## Oryza sativa OsJ_19048, Transcription elongation factor spt6 [B9FKX6]

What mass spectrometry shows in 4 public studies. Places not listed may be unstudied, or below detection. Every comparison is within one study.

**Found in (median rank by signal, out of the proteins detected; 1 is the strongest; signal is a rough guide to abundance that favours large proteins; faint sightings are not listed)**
* cultured cells — rank 150 of 1900 (1 study)
* seed — rank 3600 of 6000 (1 study)
* leaf — rank 4200 of 7800 (3 studies, 2400 to 5200)

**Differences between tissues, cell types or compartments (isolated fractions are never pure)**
* seed vs leaf — Oryza sativa — 2-fold lower (n=3)